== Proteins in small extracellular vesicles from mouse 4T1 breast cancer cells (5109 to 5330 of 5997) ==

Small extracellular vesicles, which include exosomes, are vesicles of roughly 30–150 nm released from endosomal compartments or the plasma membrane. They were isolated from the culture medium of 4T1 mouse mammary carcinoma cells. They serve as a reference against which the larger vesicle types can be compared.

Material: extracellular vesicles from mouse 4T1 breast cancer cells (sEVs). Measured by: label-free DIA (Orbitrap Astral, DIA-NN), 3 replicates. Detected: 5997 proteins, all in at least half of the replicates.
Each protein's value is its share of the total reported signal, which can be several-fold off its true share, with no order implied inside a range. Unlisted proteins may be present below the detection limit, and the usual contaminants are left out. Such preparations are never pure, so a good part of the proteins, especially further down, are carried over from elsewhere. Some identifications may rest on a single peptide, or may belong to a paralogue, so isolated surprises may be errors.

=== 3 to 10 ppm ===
• Acyl-coenzyme A thioesterase 8 (Acot8) [P58137]
• Long-chain-fatty-acid--CoA ligase 1 (Acsl1) [P41216]
• Mitochondrial inner membrane m-AAA protease component AFG3L1 (Afg3l1) [Q920A7]
• Aftiphilin (Aftph) [Q80WT5]
• Activator of 90 kDa heat shock protein ATPase homolog 2 (Ahsa2) [Q8N9S3]
• Alpha-1,3/1,6-mannosyltransferase ALG2 (Alg2) [Q9DBE8]
• Alpha-ketoglutarate-dependent dioxygenase alkB homolog 3 (Alkbh3) [Q8K1E6]
• Ankyrin-1 (Ank1) [Q02357]
• Anoctamin-9 (Ano9) [P86044]
• Arf-GAP with Rho-GAP domain, ANK repeat and PH domain-containing protein 1 (Arap1) [Q4LDD4]
• ADP-ribosylation factor GTPase-activating protein 1 (Arfgap1) [Q9EPJ9]
• ADP-ribosylation factor GTPase-activating protein 2 (Arfgap2) [Q99K28]
• Arfaptin-2 (Arfip2) [Q8K221]
• Rho GTPase-activating protein 21 (Arhgap21) [Q6DFV3]
• ADP-ribosylation factor-like protein 5B (Arl5b) [Q9D4P0]
• Isoaspartyl peptidase/L-asparaginase (Asrgl1) [Q8C0M9]
• Bridging integrator 3 (Bin3) [Q9JI08]
• Biogenesis of lysosome-related organelles complex 1 subunit 3 (Bloc1s3) [Q5U5M8]
• Bridge-like lipid transfer protein family member 2 (Bltp2) [Q5SYL3]
• BLOC-1-related complex subunit 5 (Borcs5) [Q9D920]
• BRCA1-associated protein (Brap) [Q99MP8]
• N-acetylneuraminate (7)9-O-acetyltransferase (Casd1) [Q7TN73]
• Coiled-coil domain-containing protein 25 (Ccdc25) [Q78PG9]
• Protein Daple (Ccdc88c) [Q6VGS5]
• Cyclin-C (Ccnc) [Q62447]
• Scavenger receptor cysteine-rich type 1 protein M130 (Cd163) [Q2VLH6]
• Centrosomal protein of 170 kDa (Cep170) [Q6A065]
• Cytosolic iron-sulfur assembly component 2A (Ciao2a) [Q9DCL2]
• Cytosolic iron-sulfur assembly component 2B (Ciao2b) [Q9D187]
• Cytosolic iron-sulfur assembly component 3 (Ciao3) [Q7TMW6]
• CDGSH iron-sulfur domain-containing protein 1 (Cisd1) [Q91WS0]
• Cyclin-dependent kinases regulatory subunit 1 (Cks1b) [P61025]
• Chloride channel CLIC-like protein 1 (Clcc1) [Q99LI2]
• C-type lectin domain family 2 member D (Clec2d) [Q91V08]
• Dual specificity protein kinase CLK4 (Clk4) [O35493]
• Bis(monoacylglycero)phosphate synthase CLN5 (Cln5) [Q3UMW8]
• Catechol O-methyltransferase domain-containing protein 1 (Comtd1) [Q8BIG7]
• Protein CREG1 (Creg1) [O88668]
• Cysteine-rich motor neuron 1 protein (Crim1) [Q9JLL0]
• Peroxisomal carnitine O-octanoyltransferase (Crot) [Q9DC50]
• Macrophage colony-stimulating factor 1 receptor (Csf1r) [P09581]
• Cysteine and glycine-rich protein 2 (Csrp2) [P97314]
• Di-N-acetylchitobiase (Ctbs) [Q8R242]
• Cytoplasmic tRNA 2-thiolation protein 1 (Ctu1) [Q99J10]
• CXXC motif containing zinc binding protein (Czib) [Q8BHG2]
• DCN1-like protein 5 (Dcun1d5) [Q9CXV9]
• 2,4-dienoyl-CoA reductase [(3E)-enoyl-CoA-producing], mitochondrial (Decr1) [Q9CQ62]
• DENN domain-containing protein 2B (Dennd2b) [Q924W7]
• DENN domain-containing protein 4B (Dennd4b) [Q3U1Y4]
• Delta(24)-sterol reductase (Dhcr24) [Q8VCH6]
• 7-dehydrocholesterol reductase (Dhcr7) [O88455]
• Death-inducer obliterator 1 (Dido1) [Q8C9B9]
• Divergent protein kinase domain 1A (Dipk1a) [Q9D6I7]
• DnaJ homolog subfamily B member 12 (Dnajb12) [Q9QYI4]
• Dedicator of cytokinesis protein 4 (Dock4) [P59764]
• Protein DPCD (Dpcd) [Q8BPA8]
• Protein dpy-30 homolog (Dpy30) [Q99LT0]
• Dymeclin (Dym) [Q8CHY3]
• Cytoplasmic dynein 2 intermediate chain 1 (Dync2i1) [Q8C761]
• Ethylmalonyl-CoA decarboxylase (Echdc1) [Q9D9V3]
• eIF-2-alpha kinase GCN2 (Eif2ak4) [Q9QZ05]
• Elongator complex protein 5 (Elp5) [Q99L85]
• Endoplasmic reticulum membrane protein complex subunit 7 (Emc7) [Q9EP72]
• Fas apoptotic inhibitory molecule 1 (Faim) [Q9WUD8]
• Protein FAM185A (Fam185a) [Q7TPD2]
• Protein FAM83D (Fam83d) [Q9D7I8]
• F-box only protein 30 (Fbxo30) [Q8BJL1]
• F-BAR and double SH3 domains protein 2 (Fchsd2) [Q3USJ8]
• Squalene synthase (Fdft1) [P53798]
• Acyl-coenzyme A diphosphatase FITM2 (Fitm2) [P59266]
• Ribitol-5-phosphate transferase FKTN (Fktn) [Q8R507]
• Fos-related antigen 2 (Fosl2) [P47930]
• FAD-dependent oxidoreductase domain-containing protein 1 (Foxred1) [Q3TQB2]
• FUN14 domain-containing protein 2 (Fundc2) [Q9D6K8]
• RNA-binding protein FXR2 (Fxr2) [Q9WVR4]
• Polypeptide N-acetylgalactosaminyltransferase 10 (Galnt10) [Q6P9S7]
• Growth/differentiation factor 11 (Gdf11) [Q9Z1W4]
• Glucose-fructose oxidoreductase domain-containing protein 1 (Gfod1) [Q3UHD2]
• GRB10-interacting GYF protein 2 (Gigyf2) [Q6Y7W8]
• Glutaredoxin-related protein 5, mitochondrial (Glrx5) [Q80Y14]
• GEM-interacting protein (Gmip) [Q6PGG2]
• Golgi SNAP receptor complex member 2 (Gosr2) [O35166]
• GPI-anchor transamidase component GPAA1 (Gpaa1) [Q9WTK3]
• Glycerol-3-phosphate acyltransferase 4 (Gpat4) [Q8K2C8]
• General transcription factor 3C polypeptide 5 (Gtf3c5) [Q8R2T8]
• Guanylate cyclase soluble subunit beta-1 (Gucy1b1) [O54865]
• GDH/6PGL endoplasmic bifunctional protein (H6pd) [Q8CFX1]
• Hydroxyacylglutathione hydrolase, mitochondrial (Hagh) [Q99KB8]
• HAUS augmin-like complex subunit 1 (Haus1) [Q8BHX1]
• HAUS augmin-like complex subunit 2 (Haus2) [Q9CQS9]
• Histone deacetylase 3 (Hdac3) [O88895]
• Heme-binding protein 2 (Hebp2) [Q9WU63]
• Porphobilinogen deaminase (Hmbs) [P22907]
• Protein Hook homolog 2 (Hook2) [Q7TMK6]
• Hypoxanthine-guanine phosphoribosyltransferase (Hprt1) [P00493]
• 11-beta-hydroxysteroid dehydrogenase 1 (Hsd11b1) [P50172]
• 3-keto-steroid reductase/17-beta-hydroxysteroid dehydrogenase 7 (Hsd17b7) [O88736]
• Immediate early response 3-interacting protein 1 (Ier3ip1) [Q9CR20]
• Interferon-activable protein 211 (Ifi211) [P0DOV1]
• U3 small nucleolar ribonucleoprotein protein IMP4 (Imp4) [Q8VHZ7]
• Inner centromere protein (Incenp) [Q9WU62]
• IQ calmodulin-binding motif-containing protein 1 (Iqcb1) [Q8BP00]
• Inositol 1,4,5-trisphosphate-gated calcium channel ITPR1 (Itpr1) [P11881]
• Kinesin-like protein KIFC1 (Kifc1) [Q9QWT9]
• Kelch-like protein 2 (Klhl2) [Q8JZP3]
• Small kinetochore-associated protein (Knstrn) [Q9D9Z1]
• KICSTOR complex protein kaptin (Kptn) [Q8VCX6]
• Protein KTI12 homolog (Kti12) [Q9D1R2]
• Probable D-lactate dehydrogenase, mitochondrial (Ldhd) [Q7TNG8]
• Inner nuclear membrane protein Man1 (Lemd3) [Q9WU40]
• Volume-regulated anion channel subunit LRRC8B (Lrrc8b) [Q5DU41]
• Leucine zipper protein 1 (Luzp1) [Q8R4U7]
• Leucine zipper putative tumor suppressor 2 (Lzts2) [Q91YU6]
• ADP-ribose glycohydrolase MACROD1 (Macrod1) [Q922B1]
• Dolichyl-diphosphooligosaccharide--protein glycosyltransferase subunit MAGT1 (Magt1) [Q9CQY5]
• Germinal-center associated nuclear protein (Mcm3ap) [Q9WUU9]
• N(6)-adenosine-methyltransferase non-catalytic subunit METTL14 (Mettl14) [Q3UIK4]
• RNA N(6)-adenosine-methyltransferase METTL16 (Mettl16) [Q9CQG2]
• Melanoma inhibitory activity protein 2 (Mia2) [Q91ZV0]
• Transport and Golgi organization protein 1 homolog (Mia3) [Q8BI84]
• [F-actin]-monooxygenase MICAL3 (Mical3) [Q8CJ19]
• MIF4G domain-containing protein (Mif4gd) [Q3UBZ5]
• Target of rapamycin complex subunit LST8 (Mlst8) [Q9DCJ1]
• Large ribosomal subunit protein uL13m (Mrpl13) [Q9D1P0]
• Large ribosomal subunit protein bL21m (Mrpl21) [Q9D1N9]
• Small ribosomal subunit protein uS2m (Mrps2) [Q924T2]
• Translation initiation factor IF-2, mitochondrial (Mtif2) [Q91YJ5]
• Methionine synthase (Mtr) [A6H5Y3]
• NAD kinase 2, mitochondrial (Nadk2) [Q8C5H8]
• Condensin-2 complex subunit D3 (Ncapd3) [Q6ZQK0]
• Nuclear receptor coactivator 5 (Ncoa5) [Q91W39]
• Nucleoporin NDC1 (Ndc1) [Q8VCB1]
• NADH dehydrogenase [ubiquinone] 1 beta subcomplex subunit 7 (Ndufb7) [Q9CR61]
• Ephexin-1 (Ngef) [Q8CHT1]
• Peptide-N(4)-(N-acetyl-beta-glucosaminyl)asparagine amidase (Ngly1) [Q9JI78]
• Nidogen-2 (Nid2) [O88322]
• GATOR1 complex protein NPRL3 (Nprl3) [Q8VIJ8]
• Uridine diphosphate glucose pyrophosphatase NUDT14 (Nudt14) [Q9D142]
• Phosphofurin acidic cluster sorting protein 2 (Pacs2) [Q3V3Q7]
• Pantothenate kinase 3 (Pank3) [Q8R2W9]
• PEST proteolytic signal-containing nuclear protein (Pcnp) [Q6P8I4]
• Pyruvate dehydrogenase protein X component, mitochondrial (Pdhx) [Q8BKZ9]
• Na(+)/H(+) exchange regulatory cofactor NHE-RF3 (Pdzk1) [Q9JIL4]
• Peroxisomal membrane protein PEX14 (Pex14) [Q9R0A0]
• 6-phosphofructo-2-kinase/fructose-2,6-bisphosphatase 4 (Pfkfb4) [Q6DTY7]
• GPI inositol-deacylase (Pgap1) [Q3UUQ7]
• Protein-glucosylgalactosylhydroxylysine glucosidase (Pgghg) [Q8BP56]
• Lysine-specific demethylase PHF2 (Phf2) [Q9WTU0]
• PITH domain-containing protein 1 (Pithd1) [Q8BWR2]
• POU domain, class 2, transcription factor 1 (Pou2f1) [P25425]
• Suppressor of SWI4 1 homolog (Ppan) [Q91YU8]
• Peptidyl-prolyl cis-trans isomerase-like 3 (Ppil3) [Q9D6L8]
• Nuclear inhibitor of protein phosphatase 1 (Ppp1r8) [Q8R3G1]
• Protein arginine N-methyltransferase 9 (Prmt9) [Q3U3W5]
• Proline and serine-rich protein 2 (Proser2) [Q8C5R2]
• Proline-serine-threonine phosphatase-interacting protein 1 (Pstpip1) [P97814]
• Small ribosomal subunit protein mS39 (Ptcd3) [Q14C51]
• Ras-related protein Rab-30 (Rab30) [Q923S9]
• Rab GTPase-activating protein 1-like (Rabgap1l) [A6H6A9]
• Ral GTPase-activating protein subunit alpha-1 (Ralgapa1) [Q6GYP7]
• RCC1 and BTB domain-containing protein 1 (Rcbtb1) [Q6NXM2]
• Receptor expression-enhancing protein 6 (Reep6) [Q9JM62]
• Ral guanine nucleotide dissociation stimulator-like 2 (Rgl2) [Q61193]
• Serine/threonine-protein kinase RIO3 (Riok3) [Q9DBU3]
• E3 ubiquitin-protein ligase BRE1B (Rnf40) [Q3U319]
• mRNA-capping enzyme (Rngtt) [O55236]
• RWD domain-containing protein 4 (Rwdd4) [Q9CPR1]
• SAP30-binding protein (Sap30bp) [Q02614]
• 45 kDa calcium-binding protein (Sdf4) [Q61112]
• Semaphorin-6B (Sema6b) [O54951]
• Semaphorin-6D (Sema6d) [Q76KF0]
• Nucleotide exchange factor SIL1 (Sil1) [Q9EPK6]
• Solute carrier family 25 member 33 (Slc25a33) [Q3TZX3]
• Nonsense-mediated mRNA decay factor SMG7 (Smg7) [Q5RJH6]
• Small integral membrane protein 20 (Smim20) [D3Z7Q2]
• Smoothelin (Smtn) [Q921U8]
• Histone-lysine N-methyltransferase SMYD3 (Smyd3) [Q9CWR2]
• Kinetochore protein Spc24 (Spc24) [Q9D083]
• Cytospin-A (Specc1l) [Q2KN98]
• Spatacsin (Spg11) [Q3UHA3]
• Sphingosine-1-phosphate transporter SPNS2 (Spns2) [Q91VM4]
• Squalene monooxygenase (Sqle) [P52019]
• Translocon-associated protein subunit gamma (Ssr3) [Q9DCF9]
• Alpha-N-acetyl-neuraminyl-2,3-beta-galactosyl-1,3-N-acetyl-galactosaminide alpha-2,6-sialyltransferase (St6galnac4) [Q9R2B6]
• Syntaxin-16 (Stx16) [Q8BVI5]
• Syntaxin-binding protein 6 (Stxbp6) [Q8R3T5]
• Surfeit locus protein 2 (Surf2) [P09926]
• TGF-beta-activated kinase 1 and MAP3K7-binding protein 2 (Tab2) [Q99K90]
• Transcription initiation factor TFIID subunit 2 (Taf2) [Q8C176]
• Antigen peptide transporter 2 (Tap2) [P36371]
• Threonine--tRNA ligase, mitochondrial (Tars2) [Q3UQ84]
• Protein TASOR (Tasor) [Q69ZR9]
• F-box-like/WD repeat-containing protein TBL1XR1 (Tbl1xr1) [Q8BHJ5]
• Transcription factor 20 (Tcf20) [Q9EPQ8]
• Tectonic-1 (Tctn1) [Q8BZ64]
• Tudor domain-containing protein 7 (Tdrd7) [Q8K1H1]
• Transforming growth factor beta-2 proprotein (Tgfb2) [P27090]
• Transforming growth factor-beta receptor-associated protein 1 (Tgfbrap1) [Q3UR70]
• Tight junction protein ZO-3 (Tjp3) [Q9QXY1]
• Transmembrane protein 131 (Tmem131) [O70472]
• Transmembrane protein 19 (Tmem19) [Q91W52]
• Transmembrane protein 230 (Tmem230) [Q8CIB6]
• Transmembrane protein 62 (Tmem62) [Q8BXJ9]
• Thioredoxin-related transmembrane protein 2 (Tmx2) [Q9D710]
• Trinucleotide repeat-containing gene 6C protein (Tnrc6c) [Q3UHC0]
• Tripeptidyl-peptidase 1 (Tpp1) [O89023]
• Probable tRNA (uracil-O(2)-)-methyltransferase (Trmt44) [Q9D2Q2]
• Short transient receptor potential channel 4-associated protein (Trpc4ap) [Q9JLV2]
• TSC22 domain family protein 2 (Tsc22d2) [E9Q7M2]
• Tetraspanin-17 (Tspan17) [Q9D7W4]
• Thioredoxin domain-containing protein 15 (Txndc15) [Q6P6J9]
• Ubiquitin-like protein 5 (Ubl5) [Q9EPV8]
• Protein unc-119 homolog A (Unc119) [Q9Z2R6]
• Serine/threonine-protein kinase VRK3 (Vrk3) [Q8K3G5]
• von Willebrand factor A domain-containing protein 8 (Vwa8) [Q8CC88]
• WD repeat-containing protein 47 (Wdr47) [Q8CGF6]
• WD repeat-containing protein 54 (Wdr54) [Q9R0D8]
• Protein WWC2 (Wwc2) [Q6NXJ0]
• Xyloside xylosyltransferase 1 (Xxylt1) [Q3U4G3]
• Zinc finger MYM-type protein 4 (Zmym4) [A2A791]
• Zinc finger protein 638 (Znf638) [Q61464]
• Zinc finger SWIM domain-containing protein 3 (Zswim3) [Q8CFL8]